## Small molecules identified in marjoram by LC-MS/MS

Marjoram, a culinary herb of the mint family, was frozen, extracted with ethanol and analysed by reverse-phase liquid chromatography with tandem mass spectrometry in positive ion mode as part of a broad food survey. Compounds were named by matching fragmentation spectra to libraries, so many known herb constituents may not appear.

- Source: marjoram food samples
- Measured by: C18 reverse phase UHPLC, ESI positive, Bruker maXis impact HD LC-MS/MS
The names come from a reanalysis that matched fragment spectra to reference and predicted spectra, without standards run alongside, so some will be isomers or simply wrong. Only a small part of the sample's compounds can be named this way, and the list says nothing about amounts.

- 12-Hydroxyjasmonic acid
- Kynurenic acid
- Phenylalanine
- Riboflavin
- Tryptophan

12-Hydroxyjasmonic acid is an oxidised form of the plant stress hormone jasmonic acid. Kynurenic acid, a tryptophan breakdown product, has been reported in several culinary herbs.